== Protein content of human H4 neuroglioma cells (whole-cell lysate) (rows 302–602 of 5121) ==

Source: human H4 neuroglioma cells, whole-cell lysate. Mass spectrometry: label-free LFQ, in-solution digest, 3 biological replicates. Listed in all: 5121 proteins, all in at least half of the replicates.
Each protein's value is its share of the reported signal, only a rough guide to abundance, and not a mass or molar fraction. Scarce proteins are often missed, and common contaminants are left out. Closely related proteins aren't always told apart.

Histone H2A.V (H2AZ2/H2AZ1): 0.06%; Actin-related protein 3 (ACTR3): 0.059%; Heterogeneous nuclear ribonucleoprotein R (HNRNPR): 0.059%; Chromobox protein homolog 3 (CBX3): 0.059%; Ras GTPase-activating-like protein IQGAP1 (IQGAP1): 0.059%; Cytosol aminopeptidase (LAP3): 0.059%; Inorganic pyrophosphatase (PPA1): 0.059%; C-1-tetrahydrofolate synthase, cytoplasmic (MTHFD1): 0.059%; Fibronectin (FN1): 0.059%; Mitochondrial proton/calcium exchanger protein (LETM1): 0.058%; Ras GTPase-activating protein-binding protein 1 (G3BP1): 0.058%; 3-hydroxyacyl-CoA dehydrogenase type-2 (HSD17B10): 0.058%; Hexokinase-1 (HK1): 0.058%; Large ribosomal subunit protein eL14 (RPL14): 0.057%; Serine--tRNA ligase, cytoplasmic (SARS1): 0.057%; Proteasome subunit alpha type-7 (PSMA7): 0.057%; rRNA 2'-O-methyltransferase fibrillarin (FBL): 0.057%; Nesprin-1 (SYNE1): 0.056%; Eukaryotic translation initiation factor 3 subunit A (EIF3A): 0.056%; Proteasome activator complex subunit 2 (PSME2): 0.056%; Aldo-keto reductase family 1 member C1 (AKR1C1): 0.056%; Putative heat shock protein HSP 90-beta 2 (HSP90AB2P): 0.056%; Aspartyl/asparaginyl beta-hydroxylase (ASPH): 0.056%; Spectrin beta chain, non-erythrocytic 1 (SPTBN1): 0.055%; 116 kDa U5 small nuclear ribonucleoprotein component (EFTUD2): 0.055%; ADP/ATP translocase 3 (SLC25A6): 0.055%.
Large ribosomal subunit protein uL23 (RPL23A): 0.055%; Trifunctional enzyme subunit alpha, mitochondrial (HADHA): 0.055%; Eukaryotic translation initiation factor 3 subunit B (EIF3B): 0.055%; Septin-2 (SEPTIN2): 0.055%; Dihydrolipoyl dehydrogenase, mitochondrial (DLD): 0.054%; Guanine nucleotide-binding protein G(I)/G(S)/G(T) subunit beta-1 (GNB1): 0.054%; Large ribosomal subunit protein uL6 (RPL9): 0.054%; 14-3-3 protein theta (YWHAQ): 0.054%; Glutamate dehydrogenase 1, mitochondrial (GLUD1/GLUD2): 0.054%; Sarcoplasmic/endoplasmic reticulum calcium ATPase 2 (ATP2A2): 0.053%; Rho guanine nucleotide exchange factor 2 (ARHGEF2): 0.053%; Cullin-associated NEDD8-dissociated protein 1 (CAND1): 0.053%; Serine/arginine-rich splicing factor 1 (SRSF1): 0.053%; Eukaryotic translation initiation factor 4 gamma 1 (EIF4G1): 0.053%; Stomatin-like protein 2, mitochondrial (STOML2): 0.053%; Pre-mRNA-processing-splicing factor 8 (PRPF8): 0.053%; Eukaryotic translation initiation factor 2 subunit 1 (EIF2S1): 0.053%; ATP-dependent RNA helicase DDX1 (DDX1): 0.053%; Histone H2B type 2-E (H2BC21/H2BC3/H2BC17/…): 0.052%; Glucosidase 2 subunit beta (PRKCSH): 0.052%; 26S proteasome non-ATPase regulatory subunit 2 (PSMD2): 0.052%; 3-hydroxyisobutyrate dehydrogenase, mitochondrial (HIBADH): 0.052%; UDP-glucose:glycoprotein glucosyltransferase 1 (UGGT1): 0.051%; ELAV-like protein 1 (ELAVL1): 0.051%; Pre-mRNA-processing factor 19 (PRPF19): 0.051%; Heterogeneous nuclear ribonucleoprotein A0 (HNRNPA0): 0.051%.
Importin-5 (IPO5): 0.051%; High mobility group protein B1 (HMGB1): 0.051%; Galectin-3-binding protein (LGALS3BP): 0.051%; Elongation factor 1-beta (EEF1B2): 0.051%; Arginine--tRNA ligase, cytoplasmic (RARS1): 0.051%; Importin-7 (IPO7): 0.05%; Eukaryotic translation initiation factor 6 (EIF6): 0.05%; Histone-binding protein RBBP4 (RBBP4): 0.05%; BAG family molecular chaperone regulator 2 (BAG2): 0.05%; Protein SET (SET): 0.05%; Synaptic vesicle membrane protein VAT-1 homolog (VAT1): 0.05%; Tensin-3 (TNS3): 0.05%; Nucleoprotein TPR (TPR): 0.05%; Thioredoxin-dependent peroxide reductase, mitochondrial (PRDX3): 0.049%; Extended synaptotagmin-1 (ESYT1): 0.049%; Kinectin (KTN1): 0.049%; Splicing factor U2AF 65 kDa subunit (U2AF2): 0.049%; AP-2 complex subunit alpha-1 (AP2A1): 0.049%; Eukaryotic translation initiation factor 2 subunit 3 (EIF2S3/EIF2S3B): 0.049%; Aldo-keto reductase family 1 member A1 (AKR1A1): 0.048%; Ubiquitin carboxyl-terminal hydrolase 5 (USP5): 0.048%; Inosine-5'-monophosphate dehydrogenase 2 (IMPDH2): 0.048%; Serine/threonine-protein phosphatase PP1-alpha catalytic subunit (PPP1CA): 0.048%; HLA class I histocompatibility antigen, B alpha chain (HLA-B): 0.048%; Large ribosomal subunit protein uL5 (RPL11): 0.048%; Reticulocalbin-1 (RCN1): 0.048%.
Cytosolic non-specific dipeptidase (CNDP2): 0.048%; KH domain-containing, RNA-binding, signal transduction-associated protein 1 (KHDRBS1): 0.048%; Gelsolin (GSN): 0.047%; Guanine nucleotide-binding protein G(i) subunit alpha-2 (GNAI2): 0.047%; Eukaryotic translation initiation factor 4H (EIF4H): 0.047%; Cytochrome c (CYCS): 0.047%; Polyadenylate-binding protein 4 (PABPC4): 0.046%; Serine/arginine-rich splicing factor 3 (SRSF3): 0.046%; Peroxiredoxin-5, mitochondrial (PRDX5): 0.046%; Leucine--tRNA ligase, cytoplasmic (LARS1): 0.046%; Signal transducer and activator of transcription 1-alpha/beta (STAT1): 0.046%; Exportin-1 (XPO1): 0.046%; Methionine--tRNA ligase, cytoplasmic (MARS1): 0.045%; Heterogeneous nuclear ribonucleoprotein H3 (HNRNPH3): 0.045%; Importin subunit alpha-1 (KPNA2): 0.045%; Sideroflexin-1 (SFXN1): 0.045%; RNA-binding motif protein, X chromosome (RBMX): 0.045%; Vigilin (HDLBP): 0.045%; Heterogeneous nuclear ribonucleoprotein A/B (HNRNPAB): 0.045%; Asparagine synthetase [glutamine-hydrolyzing] (ASNS): 0.045%; Glutathione reductase, mitochondrial (GSR): 0.045%; Nucleobindin-1 (NUCB1): 0.044%; Prolyl 3-hydroxylase 1 (P3H1): 0.044%; Tyrosine--tRNA ligase, cytoplasmic (YARS1): 0.044%; Septin-7 (SEPTIN7): 0.044%; Nuclear transport factor 2 (NUTF2): 0.044%.
Large ribosomal subunit protein eL36 (RPL36): 0.044%; ATP-dependent 6-phosphofructokinase, platelet type (PFKP): 0.044%; Spectrin alpha chain, non-erythrocytic 1 (SPTAN1): 0.044%; Beta-2-microglobulin (B2M): 0.044%; Nucleolar protein 58 (NOP58): 0.043%; Phosphatidylethanolamine-binding protein 1 (PEBP1): 0.043%; Small nuclear ribonucleoprotein Sm D3 (SNRPD3): 0.043%; Asparagine--tRNA ligase, cytoplasmic (NARS1): 0.043%; Nuclear autoantigenic sperm protein (NASP): 0.043%; Electron transfer flavoprotein subunit beta (ETFB): 0.043%; E3 ubiquitin-protein ligase HUWE1 (HUWE1): 0.043%; Adenosylhomocysteinase (AHCY): 0.042%; Ornithine aminotransferase, mitochondrial (OAT): 0.042%; Small ribosomal subunit protein eS10 (RPS10/RPS10P5): 0.042%; Vesicular integral-membrane protein VIP36 (LMAN2): 0.042%; Heterogeneous nuclear ribonucleoprotein F (HNRNPF): 0.042%; Catechol O-methyltransferase (COMT): 0.042%; Puromycin-sensitive aminopeptidase (NPEPPS): 0.042%; 26S proteasome regulatory subunit 10B (PSMC6): 0.041%; H/ACA ribonucleoprotein complex subunit 2 (NHP2): 0.041%; F-actin-capping protein subunit alpha-1 (CAPZA1): 0.041%; Glutamine--fructose-6-phosphate aminotransferase [isomerizing] 1 (GFPT1): 0.041%; Heterogeneous nuclear ribonucleoprotein U-like protein 2 (HNRNPUL2): 0.041%; Proteasome subunit alpha type-6 (PSMA6): 0.041%; Large ribosomal subunit protein eL22 (RPL22): 0.041%; ATPase family AAA domain-containing protein 3A (ATAD3A): 0.041%.
Ras-related protein Rab-1A (RAB1A): 0.041%; Flavin reductase (NADPH) (BLVRB): 0.041%; NADH-ubiquinone oxidoreductase 75 kDa subunit, mitochondrial (NDUFS1): 0.04%; Malate dehydrogenase, cytoplasmic (MDH1): 0.04%; Small COPII coat GTPase SAR1A (SAR1A): 0.04%; Small ribosomal subunit protein eS28 (RPS28): 0.04%; Eukaryotic translation initiation factor 3 subunit C (EIF3C/EIF3CL): 0.04%; Transportin-1 (TNPO1): 0.04%; Fatty acid CoA ligase Acsl3 (ACSL3): 0.04%; Ferritin light chain (FTL): 0.04%; Catenin alpha-1 (CTNNA1): 0.04%; Eukaryotic translation initiation factor 3 subunit F (EIF3F): 0.04%; Y-box-binding protein 1 (YBX1): 0.039%; Gamma-interferon-inducible protein 16 (IFI16): 0.039%; GMP synthase [glutamine-hydrolyzing] (GMPS): 0.039%; Isoleucine--tRNA ligase, cytoplasmic (IARS1): 0.039%; Lysosome-associated membrane glycoprotein 1 (LAMP1): 0.039%; Hsc70-interacting protein (ST13/ST13P5): 0.039%; Lysine--tRNA ligase (KARS1): 0.039%; Unconventional myosin-Ic (MYO1C): 0.039%; Microtubule-associated protein 4 (MAP4): 0.039%; Vesicle-trafficking protein SEC22b (SEC22B): 0.038%; DNA damage-binding protein 1 (DDB1): 0.038%; Integrin alpha-3 (ITGA3): 0.038%; Endoplasmic reticulum resident protein 44 (ERP44): 0.038%; Proteasome subunit alpha type-5 (PSMA5): 0.038%.
Tropomyosin alpha-1 chain (TPM1): 0.038%; Adenine phosphoribosyltransferase (APRT): 0.037%; Heterogeneous nuclear ribonucleoprotein D-like (HNRNPDL): 0.037%; Electrogenic aspartate/glutamate antiporter SLC25A13, mitochondrial (SLC25A13): 0.037%; Neutral amino acid transporter B(0) (SLC1A5): 0.037%; Cell cycle and apoptosis regulator protein 2 (CCAR2): 0.037%; Large ribosomal subunit protein uL13 (RPL13A): 0.037%; Delta(3,5)-Delta(2,4)-dienoyl-CoA isomerase, mitochondrial (ECH1): 0.036%; Eukaryotic translation initiation factor 3 subunit G (EIF3G): 0.036%; H/ACA ribonucleoprotein complex subunit DKC1 (DKC1): 0.036%; Fumarate hydratase, mitochondrial (FH): 0.036%; 26S proteasome regulatory subunit 7 (PSMC2): 0.036%; 26S proteasome regulatory subunit 8 (PSMC5): 0.036%; 26S proteasome non-ATPase regulatory subunit 7 (PSMD7): 0.036%; Chloride intracellular channel protein 4 (CLIC4): 0.036%; Large ribosomal subunit protein eL21 (RPL21): 0.036%; Calmodulin-3 (CALM3/CALM2/CALM1): 0.036%; Prostaglandin E synthase 3 (PTGES3): 0.036%; Large ribosomal subunit protein eL31 (RPL31): 0.035%; Coatomer subunit beta' (COPB2): 0.035%; 6-phosphogluconolactonase (PGLS): 0.035%; Histone-binding protein RBBP7 (RBBP7): 0.035%; Catenin beta-1 (CTNNB1): 0.035%; Matrix metalloproteinase-14 (MMP14): 0.035%; Macrophage-capping protein (CAPG): 0.035%; Acidic leucine-rich nuclear phosphoprotein 32 family member B (ANP32B): 0.035%.
Actin-related protein 2/3 complex subunit 1B (ARPC1B): 0.035%; Ras-related protein Rap-1b (RAP1B/RAP1BL): 0.035%; 2-oxoglutarate dehydrogenase complex component E1 (OGDH): 0.035%; RuvB-like 2 (RUVBL2): 0.035%; Splicing factor 3B subunit 3 (SF3B3): 0.035%; SH3 domain-binding glutamic acid-rich-like protein 3 (SH3BGRL3): 0.035%; Cation-independent mannose-6-phosphate receptor (IGF2R): 0.035%; Splicing factor 3B subunit 1 (SF3B1): 0.034%; Annexin A4 (ANXA4): 0.034%; Integrin alpha-2 (ITGA2): 0.034%; Large ribosomal subunit protein eL38 (RPL38): 0.034%; Small ribosomal subunit protein eS24 (RPS24): 0.034%; Alkyldihydroxyacetonephosphate synthase, peroxisomal (AGPS): 0.034%; Heat shock protein 105 kDa (HSPH1): 0.034%; DNA replication licensing factor MCM6 (MCM6): 0.034%; Actin-related protein 2 (ACTR2): 0.034%; 26S proteasome regulatory subunit 6A (PSMC3): 0.034%; Protein arginine N-methyltransferase 1 (PRMT1): 0.034%; Annexin A11 (ANXA11): 0.034%; Activated RNA polymerase II transcriptional coactivator p15 (SUB1): 0.034%; Lamin-B2 (LMNB2): 0.034%; Nuclear mitotic apparatus protein 1 (NUMA1): 0.033%; Regulator of nonsense transcripts 1 (UPF1): 0.033%; Syntenin-1 (SDCBP): 0.033%; Aldo-keto reductase family 1 member B1 (AKR1B1): 0.033%; Peptidyl-prolyl cis-trans isomerase FKBP4 (FKBP4): 0.033%.
Adenylate kinase 2, mitochondrial (AK2): 0.033%; Alpha-soluble NSF attachment protein (NAPA): 0.033%; Ras-related protein Rab-11B (RAB11B/RAB11A): 0.033%; Succinate dehydrogenase [ubiquinone] flavoprotein subunit, mitochondrial (SDHA): 0.033%; NAD(P) transhydrogenase, mitochondrial (NNT): 0.033%; Phosphoglucomutase-1 (PGM1): 0.033%; Ribosome biogenesis protein BRX1 homolog (BRIX1): 0.033%; Solute carrier family 2, facilitated glucose transporter member 1 (SLC2A1): 0.033%; Cysteine--tRNA ligase, cytoplasmic (CARS1): 0.033%; Insulin-like growth factor 2 mRNA-binding protein 3 (IGF2BP3): 0.032%; Calpain small subunit 1 (CAPNS1): 0.032%; Far upstream element-binding protein 1 (FUBP1): 0.032%; Eukaryotic initiation factor 4A-III (EIF4A3): 0.032%; Actin-related protein 2/3 complex subunit 3 (ARPC3): 0.032%; Septin-9 (SEPTIN9): 0.032%; RNA-splicing ligase RtcB homolog (RTCB): 0.032%; Tubulin alpha-1A chain (TUBA1A/TUBA3D/TUBA3C/…): 0.031%; Ras-related C3 botulinum toxin substrate 1 (RAC1): 0.031%; E3 ubiquitin-protein ligase UBR4 (UBR4): 0.031%; CD81 antigen (CD81): 0.031%; Trifunctional enzyme subunit beta, mitochondrial (HADHB): 0.031%; SUMO-activating enzyme subunit 2 (UBA2): 0.031%; 26S proteasome regulatory subunit 6B (PSMC4): 0.031%; E3 ubiquitin/ISG15 ligase TRIM25 (TRIM25): 0.031%; Protein transport protein Sec23A (SEC23A): 0.031%; Small ribosomal subunit protein eS17 (RPS17): 0.031%.
Flap endonuclease 1 (FEN1): 0.031%; Programmed cell death protein 6 (PDCD6): 0.031%; Heterochromatin protein 1-binding protein 3 (HP1BP3): 0.031%; Coatomer subunit zeta-1 (COPZ1): 0.03%; Proteasome subunit alpha type-2 (PSMA2): 0.03%; RNA cytosine C(5)-methyltransferase NSUN2 (NSUN2): 0.03%; Small nuclear ribonucleoprotein Sm D1 (SNRPD1): 0.03%; Aspartate--tRNA ligase, cytoplasmic (DARS1): 0.03%; Dynamin-like GTPase OPA1, mitochondrial (OPA1): 0.03%; Leucine-rich repeat-containing protein 47 (LRRC47): 0.03%; FACT complex subunit SPT16 (SUPT16H): 0.03%; Acetyl-CoA acetyltransferase, mitochondrial (ACAT1): 0.03%; Kinesin-1 heavy chain (KIF5B): 0.03%; Programmed cell death 6-interacting protein (PDCD6IP): 0.03%; Methionine adenosyltransferase 2 subunit beta (MAT2B): 0.03%; Multifunctional procollagen lysine hydroxylase and glycosyltransferase LH3 (PLOD3): 0.03%; Signal recognition particle subunit SRP72 (SRP72): 0.03%; Protein tweety homolog 3 (TTYH3): 0.03%; SERPINE1 mRNA-binding protein 1 (SERBP1): 0.029%; Small ribosomal subunit protein uS19 (RPS15): 0.029%; Cytochrome c oxidase subunit 2 (MT-CO2): 0.029%; Tubulin--tyrosine ligase-like protein 12 (TTLL12): 0.029%; DNA replication licensing factor MCM7 (MCM7): 0.029%; V-type proton ATPase subunit B, brain isoform (ATP6V1B2): 0.029%; Double-stranded RNA-specific adenosine deaminase (ADAR): 0.029%; BOS complex subunit NOMO2 (NOMO2/NOMO3/NOMO1): 0.029%.
Lamina-associated polypeptide 2, isoform alpha (TMPO): 0.029%; ATP synthase F(0) complex subunit e, mitochondrial (ATP5ME): 0.029%; V-type proton ATPase catalytic subunit A (ATP6V1A): 0.029%; Proteasome subunit beta type-1 (PSMB1): 0.029%; Transmembrane protein 43 (TMEM43): 0.028%; Small ribosomal subunit protein eS21 (RPS21): 0.028%; NADPH--cytochrome P450 reductase (POR): 0.028%; Catenin delta-1 (CTNND1): 0.028%; Caldesmon (CALD1): 0.028%; Procollagen galactosyltransferase 1 (COLGALT1): 0.028%; Non-histone chromosomal protein HMG-14 (HMGN1): 0.028%, detected in 2 of 3; Programmed cell death protein 5 (PDCD5): 0.028%; Myosin regulatory light chain 12A (MYL12A/MYL12B): 0.028%; Phenylalanine--tRNA ligase beta subunit (FARSB): 0.028%; Phenylalanine--tRNA ligase alpha subunit (FARSA): 0.028%; Actin-related protein 2/3 complex subunit 2 (ARPC2): 0.028%; Nucleosome assembly protein 1-like 1 (NAP1L1): 0.028%; Transcription factor BTF3 (BTF3): 0.028%; Calcyclin-binding protein (CACYBP): 0.028%; Importin-4 (IPO4): 0.028%; Biliverdin reductase A (BLVRA): 0.028%; Aminoacyl tRNA synthase complex-interacting multifunctional protein 1 (AIMP1): 0.028%; Enhancer of mRNA-decapping protein 4 (EDC4): 0.028%; Annexin A7 (ANXA7): 0.028%; Nicotinamide N-methyltransferase (NNMT): 0.028%; Fructose-bisphosphate aldolase C (ALDOC): 0.027%.
Protein Niban 1 (NIBAN1): 0.027%; Signal recognition particle receptor subunit beta (SRPRB): 0.027%; FAS-associated factor 2 (FAF2): 0.027%; CTP synthase 1 (CTPS1): 0.027%; Cytoskeleton-associated protein 5 (CKAP5): 0.027%; Eukaryotic translation initiation factor 3 subunit I (EIF3I): 0.027%; Ras-related protein Rab-6A (RAB6A): 0.027%; Enoyl-CoA hydratase, mitochondrial (ECHS1): 0.027%; Splicing factor 3B subunit 2 (SF3B2): 0.027%; Cytochrome c oxidase subunit 5A, mitochondrial (COX5A): 0.027%; Alcohol dehydrogenase class-3 (ADH5): 0.027%; Procollagen-lysine,2-oxoglutarate 5-dioxygenase 1 (PLOD1): 0.027%; Caprin-1 (CAPRIN1): 0.027%; Signal recognition particle 14 kDa protein (SRP14): 0.027%; Large ribosomal subunit protein eL15 (RPL15): 0.026%.